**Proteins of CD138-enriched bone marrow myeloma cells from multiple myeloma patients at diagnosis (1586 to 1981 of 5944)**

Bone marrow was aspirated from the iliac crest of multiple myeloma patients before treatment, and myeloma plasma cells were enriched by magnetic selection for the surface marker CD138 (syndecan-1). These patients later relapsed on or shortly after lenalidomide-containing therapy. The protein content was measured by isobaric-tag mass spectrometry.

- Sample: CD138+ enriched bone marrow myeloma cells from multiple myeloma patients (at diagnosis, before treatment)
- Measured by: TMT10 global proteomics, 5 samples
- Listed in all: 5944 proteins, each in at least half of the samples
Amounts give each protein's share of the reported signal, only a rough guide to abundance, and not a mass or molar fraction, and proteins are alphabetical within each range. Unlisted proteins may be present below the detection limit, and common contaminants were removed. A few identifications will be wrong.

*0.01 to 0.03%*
Symbol,Accession,Name
A0A0B4J2E5,A0A0B4J2E5,
ABCF3,Q9NUQ8,ATP-binding cassette sub-family F member 3
ACAP2/ACAP3,Q15057,"Arf-GAP with coiled-coil, ANK repeat and PH domain-containing protein 2"
ACAT2,Q9BWD1,"Acetyl-CoA acetyltransferase, cytosolic"
ACSF2,Q96CM8,"Medium-chain acyl-CoA ligase ACSF2, mitochondrial"
ACSL1,P33121,Long-chain-fatty-acid--CoA ligase 1
ACSL4,O60488,Long-chain-fatty-acid--CoA ligase 4
ADA2,Q9NZK5,Adenosine deaminase 2
ADAM10,O14672,Disintegrin and metalloproteinase domain-containing protein 10
ADD2,P35612,Beta-adducin
ADD3,Q9UEY8,Gamma-adducin
ADNP,Q9H2P0,Activity-dependent neuroprotector homeobox protein
AGL,P35573,Glycogen debranching enzyme
AHCYL1/AHCYL2,O43865,S-adenosylhomocysteine hydrolase-like protein 1
AKAP13,Q12802,A-kinase anchor protein 13
ALAD,P13716,Delta-aminolevulinic acid dehydratase
ALDH1A1,P00352,Aldehyde dehydrogenase 1A1
ALDH4A1,P30038,"Delta-1-pyrroline-5-carboxylate dehydrogenase, mitochondrial"
ALDH5A1,P51649,"Succinate-semialdehyde dehydrogenase, mitochondrial"
AMPD3,Q01432,AMP deaminase 3
AP1M1/AP1M2,Q9BXS5,AP-1 complex subunit mu-1
AP3M1,Q9Y2T2,AP-3 complex subunit mu-1
APMAP,Q9HDC9,Adipocyte plasma membrane-associated protein
ARHGAP18,Q8N392,Rho GTPase-activating protein 18
ARIH1,Q9Y4X5,E3 ubiquitin-protein ligase ARIH1
ARMC10,Q8N2F6,Armadillo repeat-containing protein 10
ARMCX3,Q9UH62,Armadillo repeat-containing X-linked protein 3
ASL,P04424,Argininosuccinate lyase
ASMTL,O95671,Probable bifunctional dTTP/UTP pyrophosphatase/methyltransferase protein
ATP2C1,P98194,Calcium-transporting ATPase type 2C member 1
ATP5ME,P56385,"ATP synthase F(0) complex subunit e, mitochondrial"
AVEN,Q9NQS1,Cell death regulator Aven
AZU1,P20160,Azurocidin
B2M,P61769,Beta-2-microglobulin
BAG2,O95816,BAG family molecular chaperone regulator 2
BMI1/COMMD3,P35226,Polycomb complex protein BMI-1
BOP1,Q14137,Ribosome biogenesis protein BOP1
BPNT1,O95861,"3'(2'),5'-bisphosphate nucleotidase 1"
BSG,P35613,Basigin
BTAF1,O14981,TATA-binding protein-associated factor 172
CAPZA2,P47755,F-actin-capping protein subunit alpha-2
CASP3,P42574,Caspase-3
CBFB,Q13951,Core-binding factor subunit beta
CBX3,Q13185,Chromobox protein homolog 3
CCDC124,Q96CT7,Coiled-coil domain-containing protein 124
CCDC22,O60826,Coiled-coil domain-containing protein 22
CCDC6,Q16204,Coiled-coil domain-containing protein 6
CCDC88A,Q3V6T2,Girdin
CCDC88B,A6NC98,Coiled-coil domain-containing protein 88B
CD74,P04233,HLA class II histocompatibility antigen gamma chain
CD9,P21926,CD9 antigen
CDC42BPB/CDC42BPA,Q9Y5S2,Serine/threonine-protein kinase MRCK beta
CDKN2AIP,Q9NXV6,CDKN2A-interacting protein
CEBPZ,Q03701,CCAAT/enhancer-binding protein zeta
CELF2,O95319,CUGBP Elav-like family member 2
CEP128,Q6ZU80,Centrosomal protein of 128 kDa
CEP350,Q5VT06,Centrosome-associated protein 350
CERT1,Q9Y5P4,Ceramide transfer protein
CGGBP1,Q9UFW8,CGG triplet repeat-binding protein 1
CHCHD4,Q8N4Q1,Mitochondrial intermembrane space import and assembly protein 40
CHERP,Q8IWX8,Calcium homeostasis endoplasmic reticulum protein
CHMP1B,Q7LBR1,Charged multivesicular body protein 1b
CHORDC1,Q9UHD1,Cysteine and histidine-rich domain-containing protein 1
CLCN7,P51798,H(+)/Cl(-) exchange transporter 7
CLUH,O75153,Clustered mitochondria protein homolog
CNOT9,Q92600,CCR4-NOT transcription complex subunit 9
COG8,Q96MW5,Conserved oligomeric Golgi complex subunit 8
COX5A,P20674,"Cytochrome c oxidase subunit 5A, mitochondrial"
CPD,O75976,Carboxypeptidase D
CPVL,Q9H3G5,Probable serine carboxypeptidase CPVL
CRAT,P43155,Carnitine O-acetyltransferase
CRLF3,Q8IUI8,Cytokine receptor-like factor 3
CROCC/CROCCP3,Q5TZA2,Rootletin
CSNK2B,P67870,Casein kinase II subunit beta
CSTB,P04080,Cystatin-B
CTR9,Q6PD62,RNA polymerase-associated protein CTR9 homolog
CTSA,P10619,Lysosomal protective protein
CYB5R1,Q9UHQ9,NADH-cytochrome b5 reductase 1
CYBA,P13498,Cytochrome b-245 light chain
CYBC1,Q9BQA9,Cytochrome b-245 chaperone 1
CZIB,Q9NWV4,CXXC motif containing zinc binding protein
DDX6,P26196,Probable ATP-dependent RNA helicase DDX6
DGLUCY,Q7Z3D6,"D-glutamate cyclase, mitochondrial"
DNAJA2,O60884,DnaJ homolog subfamily A member 2
DNAJC11,Q9NVH1,DnaJ homolog subfamily C member 11
DNASE2,O00115,Deoxyribonuclease-2-alpha
DOK3,Q7L591,Docking protein 3
DUT,P33316,"Deoxyuridine 5'-triphosphate nucleotidohydrolase, mitochondrial"
EBNA1BP2,Q99848,Probable rRNA-processing protein EBP2
ECI2,O75521,Enoyl-CoA delta isomerase 2
EHD3/EHD2,Q9NZN3,EH domain-containing protein 3
EIF1AX,P47813,"Eukaryotic translation initiation factor 1A, X-chromosomal"
EIF4G3,O43432,Eukaryotic translation initiation factor 4 gamma 3
EIPR1,Q53HC9,EARP and GARP complex-interacting protein 1
ELAC2,Q9BQ52,Zinc phosphodiesterase ELAC protein 2
ELP1,O95163,Elongator complex protein 1
EMC1,Q8N766,ER membrane protein complex subunit 1
EML3,Q32P44,Echinoderm microtubule-associated protein-like 3
EPB42,P16452,Protein 4.2
EPS15L1,Q9UBC2,Epidermal growth factor receptor substrate 15-like 1
ESYT2,A0FGR8,Extended synaptotagmin-2
ETHE1,O95571,"Persulfide dioxygenase ETHE1, mitochondrial"
EXOC1,Q9NV70,Exocyst complex component 1
F5,P12259,Coagulation factor V
FAF1/C6orf136,Q9UNN5,FAS-associated factor 1
FAM107B,Q9H098,Protein FAM107B
FANCI,Q9NVI1,Fanconi anemia group I protein
FECH,P22830,"Ferrochelatase, mitochondrial"
FGD3,Q5JSP0,"FYVE, RhoGEF and PH domain-containing protein 3"
FKBP3,Q00688,Peptidyl-prolyl cis-trans isomerase FKBP3
FLAD1,Q8NFF5,FAD synthase
FLYWCH2/FLYWCH1,Q96CP2,FLYWCH family member 2
FNDC3B,Q53EP0,Fibronectin type III domain-containing protein 3B
FOCAD,Q5VW36,Focadhesin
FOXK1,P85037,Forkhead box protein K1
FOXRED1,Q96CU9,FAD-dependent oxidoreductase domain-containing protein 1
FRG1,Q14331,Protein FRG1
FTSJ3,Q8IY81,pre-rRNA 2'-O-ribose RNA methyltransferase FTSJ3
FUCA2,Q9BTY2,Plasma alpha-L-fucosidase
FUNDC2,Q9BWH2,FUN14 domain-containing protein 2
GAK,O14976,Cyclin-G-associated kinase
GATAD2B,Q8WXI9,Transcriptional repressor p66-beta
GBP1,P32455,Guanylate-binding protein 1
GCDH,Q92947,"Glutaryl-CoA dehydrogenase, mitochondrial"
GET3,O43681,ATPase GET3
GFUS,Q13630,GDP-L-fucose synthase
GIT2,Q14161,ARF GTPase-activating protein GIT2
GLRX,P35754,Glutaredoxin-1
GLTP,Q9NZD2,Glycolipid transfer protein
GMPR2,Q9P2T1,GMP reductase 2
GNE,Q9Y223,Bifunctional UDP-N-acetylglucosamine 2-epimerase/N-acetylmannosamine kinase
GOLM2,Q6P4E1,Protein GOLM2
GOLPH3L,Q9H4A5,Golgi phosphoprotein 3-like
GOSR1,O95249,Golgi SNAP receptor complex member 1
GPATCH11,Q8N954,G patch domain-containing protein 11
GRK2/GRK3,P25098,Beta-adrenergic receptor kinase 1
GRN,P28799,Progranulin
GRPEL1,Q9HAV7,"GrpE protein homolog 1, mitochondrial"
GSTM1,P09488,Glutathione S-transferase Mu 1
HAT1,O14929,Histone acetyltransferase type B catalytic subunit
HDAC6,Q9UBN7,Protein deacetylase HDAC6
HEATR5B,Q9P2D3,HEAT repeat-containing protein 5B
HEBP2,Q9Y5Z4,Heme-binding protein 2
HEXA,P06865,Beta-hexosaminidase subunit alpha
HIBADH,P31937,"3-hydroxyisobutyrate dehydrogenase, mitochondrial"
HINT2,Q9BX68,Adenosine 5'-monophosphoramidase HINT2
HMGN1,P05114,Non-histone chromosomal protein HMG-14
HMGN3,Q15651,High mobility group nucleosome-binding domain-containing protein 3
HMGN4,O00479,High mobility group nucleosome-binding domain-containing protein 4
HMGN5,P82970,High mobility group nucleosome-binding domain-containing protein 5
HNRNPH3,P31942,Heterogeneous nuclear ribonucleoprotein H3
HOMER3,Q9NSC5,Homer protein homolog 3
HOOK3,Q86VS8,Protein Hook homolog 3
HPF1,Q9NWY4,Histone PARylation factor 1
HSCB,Q8IWL3,Iron-sulfur cluster co-chaperone protein HscB
HSPB1,P04792,Heat shock protein beta-1
IAH1,Q2TAA2,Isoamyl acetate-hydrolyzing esterase 1 homolog
ICAM3,P32942,Intercellular adhesion molecule 3
IGBP1,P78318,Immunoglobulin-binding protein 1
IGHM,P01871,Immunoglobulin heavy constant mu
IGLC3/IGLC2/IGLC6/…,P0DOY3,Immunoglobulin lambda constant 3
ILF2,Q12905,Interleukin enhancer-binding factor 2
ILKAP,Q9H0C8,Integrin-linked kinase-associated serine/threonine phosphatase 2C
IMPDH1,P20839,Inosine-5'-monophosphate dehydrogenase 1
INPPL1,O15357,"Phosphatidylinositol 3,4,5-trisphosphate 5-phosphatase 2"
INTS1,Q8N201,Integrator complex subunit 1
IPO4,Q8TEX9,Importin-4
IRGQ,Q8WZA9,Immunity-related GTPase family Q protein
ITGA6,P23229,Integrin alpha-6
ITPA,Q9BY32,Inosine triphosphate pyrophosphatase
ITPR3,Q14573,"Inositol 1,4,5-trisphosphate-gated calcium channel ITPR3"
JCHAIN,P01591,Immunoglobulin J chain
LARS2,Q15031,"Leucine--tRNA ligase, mitochondrial"
LGALS3,P17931,Galectin-3
LHPP,Q9H008,Phospholysine phosphohistidine inorganic pyrophosphate phosphatase
LIMD1,Q9UGP4,LIM domain-containing protein 1
LPIN1,Q14693,Phosphatidate phosphatase LPIN1
LRPAP1,P30533,Alpha-2-macroglobulin receptor-associated protein
LSG1,Q9H089,Large subunit GTPase 1 homolog
LSM4,Q9Y4Z0,U6 snRNA-associated Sm-like protein LSm4
LSM6,P62312,U6 snRNA-associated Sm-like protein LSm6
LYPLA1,O75608,Acyl-protein thioesterase 1
MAGED2/TRO,Q9UNF1,Melanoma-associated antigen D2
MAGT1,Q9H0U3,Dolichyl-diphosphooligosaccharide--protein glycosyltransferase subunit MAGT1
MAP2K7,O14733,Dual specificity mitogen-activated protein kinase kinase 7
MAPK14,Q16539,Mitogen-activated protein kinase 14
MAPKAPK2,P49137,MAP kinase-activated protein kinase 2
MAPRE2,Q15555,Microtubule-associated protein RP/EB family member 2
MAT2B,Q9NZL9,Methionine adenosyltransferase 2 subunit beta
MBNL1,Q9NR56,Muscleblind-like protein 1
MCC,P23508,Colorectal mutant cancer protein
MDN1/NF1,Q9NU22,Midasin
METAP1,P53582,Methionine aminopeptidase 1
MFN1,Q8IWA4,Mitofusin-1
MGAT1,P26572,"Alpha-1,3-mannosyl-glycoprotein 2-beta-N-acetylglucosaminyltransferase"
MICAL1,Q8TDZ2,[F-actin]-monooxygenase MICAL1
MIOS,Q9NXC5,GATOR2 complex protein MIOS
MORF4L2/MORF4L1,Q15014,Mortality factor 4-like protein 2
MOV10,Q9HCE1,Helicase MOV-10
MPST,P25325,3-mercaptopyruvate sulfurtransferase
MRPL1,Q9BYD6,Large ribosomal subunit protein uL1m
MRPL15,Q9P015,Large ribosomal subunit protein uL15m
MRPL18,Q9H0U6,Large ribosomal subunit protein uL18m
MRPL37,Q9BZE1,Large ribosomal subunit protein mL37
MRPL58,Q14197,Large ribosomal subunit protein mL62
MRPS27,Q92552,Small ribosomal subunit protein mS27
MRPS35,P82673,Small ribosomal subunit protein mS35
MRRF,Q96E11,"Ribosome-recycling factor, mitochondrial"
MRTO4,Q9UKD2,mRNA turnover protein 4 homolog
MTCH2,Q9Y6C9,Mitochondrial carrier homolog 2
MTHFD2/MTHFD2L,P13995,"Bifunctional methylenetetrahydrofolate dehydrogenase/cyclohydrolase, mitochondrial"
MTPN,P58546,Myotrophin
MYO1F,O00160,Unconventional myosin-If
MYO9B/MYO9A,Q13459,Unconventional myosin-IXb
NAA25,Q14CX7,"N-alpha-acetyltransferase 25, NatB auxiliary subunit"
NAE1,Q13564,NEDD8-activating enzyme E1 regulatory subunit
NAGK,Q9UJ70,N-acetyl-D-glucosamine kinase
NAPG,Q99747,Gamma-soluble NSF attachment protein
NARS1/CROCC2,O43776,"Asparagine--tRNA ligase, cytoplasmic"
NBAS,A2RRP1,NBAS subunit of NRZ tethering complex
NCF4,Q15080,Neutrophil cytosol factor 4
NCKAP1L,P55160,Nck-associated protein 1-like
NCLN,Q969V3,BOS complex subunit NCLN
NCOR1,O75376,Nuclear receptor corepressor 1
NDUFA7,O95182,NADH dehydrogenase [ubiquinone] 1 alpha subcomplex subunit 7
NDUFA9,Q16795,"NADH dehydrogenase [ubiquinone] 1 alpha subcomplex subunit 9, mitochondrial"
NDUFB10,O96000,NADH dehydrogenase [ubiquinone] 1 beta subcomplex subunit 10
NDUFB6/FBXO33,O95139,NADH dehydrogenase [ubiquinone] 1 beta subcomplex subunit 6
NDUFC2/NDUFC2-KCTD14,O95298,NADH dehydrogenase [ubiquinone] 1 subunit C2
NELFB,Q8WX92,Negative elongation factor B
NEMF,O60524,Ribosome quality control complex subunit NEMF
NFATC2,Q13469,"Nuclear factor of activated T-cells, cytoplasmic 2"
NFU1,Q9UMS0,"NFU1 iron-sulfur cluster scaffold homolog, mitochondrial"
NMT1/NMT2,P30419,Glycylpeptide N-tetradecanoyltransferase 1
NOC2L,Q9Y3T9,Nucleolar complex protein 2 homolog
NOL6,Q9H6R4,Nucleolar protein 6
NQO2,P16083,Ribosyldihydronicotinamide dehydrogenase [quinone]
NT5DC1,Q5TFE4,5'-nucleotidase domain-containing protein 1
NUCB1,Q02818,Nucleobindin-1
NUDT5,Q9UKK9,ADP-sugar pyrophosphatase
NUP155,O75694,Nuclear pore complex protein Nup155
NUP160,Q12769,Nuclear pore complex protein Nup160
OCIAD1,Q9NX40,OCIA domain-containing protein 1
OTUB1,Q96FW1,Ubiquitin thioesterase OTUB1
OTUD6B,Q8N6M0,Deubiquitinase OTUD6B
PACSIN2,Q9UNF0,Protein kinase C and casein kinase substrate in neurons protein 2
PAPOLA,P51003,Poly(A) polymerase alpha
PBXIP1,Q96AQ6,Pre-B-cell leukemia transcription factor-interacting protein 1
PCBD2,Q9H0N5,Pterin-4-alpha-carbinolamine dehydratase 2
PCCA,P05165,"Propionyl-CoA carboxylase alpha chain, mitochondrial"
PDPR,Q8NCN5,"Pyruvate dehydrogenase phosphatase regulatory subunit, mitochondrial"
PDXK,O00764,Pyridoxal kinase
PES1,O00541,Pescadillo homolog
PGLS,O95336,6-phosphogluconolactonase
PHF3,Q92576,PHD finger protein 3
PHF6,Q8IWS0,PHD finger protein 6
PI4KA/PI4KAP2/PI4KAP1,P42356,Phosphatidylinositol 4-kinase alpha
PIK3C3,Q8NEB9,Phosphatidylinositol 3-kinase catalytic subunit type 3
PLOD3,O60568,Multifunctional procollagen lysine hydroxylase and glycosyltransferase LH3
POLR1C,O15160,DNA-directed RNA polymerases I and III subunit RPAC1
POLR3A,O14802,DNA-directed RNA polymerase III subunit RPC1
POLR3D,P05423,DNA-directed RNA polymerase III subunit RPC4
PPIL4,Q8WUA2,Peptidyl-prolyl cis-trans isomerase-like 4
PPIP5K2/PPIP5K1,O43314,Inositol hexakisphosphate and diphosphoinositol-pentakisphosphate kinase 2
PPP1R10,Q96QC0,Serine/threonine-protein phosphatase 1 regulatory subunit 10
PPP1R2/PPP1R2B,P41236,Protein phosphatase inhibitor 2
PPP5C,P53041,Serine/threonine-protein phosphatase 5
PPP6C,O00743,Serine/threonine-protein phosphatase 6 catalytic subunit
PPWD1,Q96BP3,Peptidylprolyl isomerase domain and WD repeat-containing protein 1
PREB,Q9HCU5,Guanine nucleotide-exchange factor SEC12
PRMT1,Q99873,Protein arginine N-methyltransferase 1
PRP4K,Q13523,Serine/threonine-protein kinase PRP4 homolog
PRPF4,O43172,U4/U6 small nuclear ribonucleoprotein Prp4
PRRC2A,P48634,Protein PRRC2A
PSMB7,Q99436,Proteasome subunit beta type-7
PSMB8,P28062,Proteasome subunit beta type-8
PSMB9,P28065,Proteasome subunit beta type-9
PSMD9,O00233,26S proteasome non-ATPase regulatory subunit 9
PTCD3,Q96EY7,Small ribosomal subunit protein mS39
PWP1,Q13610,Periodic tryptophan protein 1 homolog
RAB10,P61026,Ras-related protein Rab-10
RAB18,Q9NP72,Ras-related protein Rab-18
RAB3D/RAB3A,O95716,Ras-related protein Rab-3D
RABEP2,Q9H5N1,Rab GTPase-binding effector protein 2
RAD21,O60216,Double-strand-break repair protein rad21 homolog
RAE1,P78406,mRNA export factor RAE1
RALGAPA1,Q6GYQ0,Ral GTPase-activating protein subunit alpha-1
RASAL3/DAB2IP,Q86YV0,RAS protein activator like-3
RAVER1,Q8IY67,Ribonucleoprotein PTB-binding 1
RBM10,P98175,RNA-binding protein 10
RBM12,Q9NTZ6,RNA-binding protein 12
RBM17,Q96I25,Splicing factor 45
RBM27,Q9P2N5,RNA-binding protein 27
RBM5,P52756,RNA-binding protein 5
RBMXL1,Q96E39,"RNA binding motif protein, X-linked-like-1"
REEP5,Q00765,Receptor expression-enhancing protein 5
RHEB,Q15382,GTP-binding protein Rheb
RHOG,P84095,Rho-related GTP-binding protein RhoG
RNF20,Q5VTR2,E3 ubiquitin-protein ligase BRE1A
RNMT,O43148,mRNA cap guanine-N(7) methyltransferase
RPA2,P15927,Replication protein A 32 kDa subunit
RPL30,P62888,Large ribosomal subunit protein eL30
RPL36,Q9Y3U8,Large ribosomal subunit protein eL36
RPP38,P78345,Ribonuclease P protein subunit p38
RPS21,P63220,Small ribosomal subunit protein eS21
RRP15,Q9Y3B9,RRP15-like protein
RRS1,Q15050,Ribosome biogenesis regulatory protein homolog
RSL1D1,O76021,Ribosomal L1 domain-containing protein 1
RSU1,Q15404,Ras suppressor protein 1
SAMD9,Q5K651,Sterile alpha motif domain-containing protein 9
SAR1A,Q9NR31,Small COPII coat GTPase SAR1A
SCAMP3,O14828,Secretory carrier-associated membrane protein 3
SCO1,O75880,"Protein SCO1 homolog, mitochondrial"
SCRIB/LRRC1,Q14160,Protein scribble homolog
SCYL1,Q96KG9,N-terminal kinase-like protein
SCYL2,Q6P3W7,SCY1-like protein 2
SDF4,Q9BRK5,45 kDa calcium-binding protein
SEC24B,O95487,Protein transport protein Sec24B
SEC61B,P60468,Protein transport protein Sec61 subunit beta
SEH1L,Q96EE3,Nucleoporin SEH1
SELENOS,Q9BQE4,Selenoprotein S
SERPINB10,P48595,Serpin B10
SGTA,O43765,Small glutamine-rich tetratricopeptide repeat-containing protein alpha
SH3BGRL,O75368,Adapter SH3BGRL
SHC1,P29353,SHC-transforming protein 1
SHFL,Q9NUL5,Shiftless antiviral inhibitor of ribosomal frameshifting protein
SLC25A10,I3L1E8,Solute carrier family 25 member 10
SLC38A10,Q9HBR0,Solute carrier family 38 member 10
SLFN5/SLFN12/SLFN12L,Q08AF3,Schlafen family member 5
SNCA/SNCB,P37840,Alpha-synuclein
SPATS2,Q86XZ4,Spermatogenesis-associated serine-rich protein 2
SPCS1,Q9Y6A9,Signal peptidase complex subunit 1
SPRYD4,Q8WW59,SPRY domain-containing protein 4
SRBD1,Q8N5C6,S1 RNA-binding domain-containing protein 1
SRPK1/SRPK3,Q96SB4,SRSF protein kinase 1
SRRM1,Q8IYB3,Serine/arginine repetitive matrix protein 1
SRSF11,Q05519,Serine/arginine-rich splicing factor 11
STAG1,Q8WVM7,Cohesin subunit SA-1
STAU1,O95793,Double-stranded RNA-binding protein Staufen homolog 1
SUGP2,Q8IX01,SURP and G-patch domain-containing protein 2
SUMF2,Q8NBJ7,Inactive C-alpha-formylglycine-generating enzyme 2
SURF6,O75683,Surfeit locus protein 6
SWAP70,Q9UH65,Switch-associated protein 70
SYNE2,Q8WXH0,Nesprin-2
SYNE3,Q6ZMZ3,Nesprin-3
TAOK3,Q9H2K8,Serine/threonine-protein kinase TAO3
TAP1,Q03518,Antigen peptide transporter 1
TARS2,Q9BW92,"Threonine--tRNA ligase, mitochondrial"
TBC1D9B,Q66K14,TBC1 domain family member 9B
TBCB,Q99426,Tubulin-folding cofactor B
TCN1,P20061,Transcobalamin-1
TERF2IP,Q9NYB0,Telomeric repeat-binding factor 2-interacting protein 1
THOC2,Q8NI27,THO complex subunit 2
TIMM13,Q9Y5L4,Mitochondrial import inner membrane translocase subunit Tim13
TIMM50,Q3ZCQ8,Mitochondrial import inner membrane translocase subunit TIM50
TIPRL,O75663,TIP41-like protein
TMED5,Q9Y3A6,Transmembrane emp24 domain-containing protein 5
TMEM109,Q9BVC6,Voltage-gated monoatomic cation channel TMEM109
TMOD3/TMOD2,Q9NYL9,Tropomodulin-3
TMSB4X/TMSB4Y,P62328,Thymosin beta-4
TMT1A,Q9H8H3,Thiol S-methyltransferase TMT1A
TMX2,Q9Y320,Thioredoxin-related transmembrane protein 2
TNPO3,Q9Y5L0,Transportin-3
TOMM5,Q8N4H5,Mitochondrial import receptor subunit TOM5 homolog
TP53BP1,Q12888,TP53-binding protein 1
TRA2B/TRA2A,P62995,Transformer-2 protein homolog beta
TRAPPC8,Q9Y2L5,Trafficking protein particle complex subunit 8
TRMT1L,Q7Z2T5,tRNA (guanine(27)-N(2))-dimethyltransferase
TSC22D4/TSC22D2,Q9Y3Q8,TSC22 domain family protein 4
TST,Q16762,Thiosulfate sulfurtransferase
TUBGCP2,Q9BSJ2,Gamma-tubulin complex component 2
TUT7,Q5VYS8,Terminal uridylyltransferase 7
UBA5,Q9GZZ9,Ubiquitin-like modifier-activating enzyme 5
UBE2H,P62256,Ubiquitin-conjugating enzyme E2 H
UBE2K,P61086,Ubiquitin-conjugating enzyme E2 K
UBLCP1,Q8WVY7,Ubiquitin-like domain-containing CTD phosphatase 1
UBQLN1,Q9UMX0,Ubiquilin-1
UBQLN4,Q9NRR5,Ubiquilin-4
UBR7,Q8N806,Putative E3 ubiquitin-protein ligase UBR7
USP39,Q53GS9,Ubiquitin carboxyl-terminal hydrolase 39
VAC14,Q08AM6,Protein VAC14 homolog
VPS36,Q86VN1,Vacuolar protein-sorting-associated protein 36
VPS53,Q5VIR6,Vacuolar protein sorting-associated protein 53 homolog
WASHC5,Q12768,WASH complex subunit 5
WDR18,Q9BV38,WD repeat-containing protein 18
WDR43,Q15061,WD repeat-containing protein 43
WIZ,O95785,Protein Wiz
XPOT,O43592,Exportin-T
XRCC1,P18887,DNA repair protein XRCC1
XRN1,Q8IZH2,5'-3' exoribonuclease 1
YTHDC2,Q9H6S0,3'-5' RNA helicase YTHDC2
YTHDF2/YTHDF1,Q9Y5A9,YTH domain-containing family protein 2
ZC2HC1A,Q96GY0,Zinc finger C2HC domain-containing protein 1A
ZC3H14,Q6PJT7,Zinc finger CCCH domain-containing protein 14
ZC3H18,Q86VM9,Zinc finger CCCH domain-containing protein 18
ZC3H7A,Q8IWR0,Zinc finger CCCH domain-containing protein 7A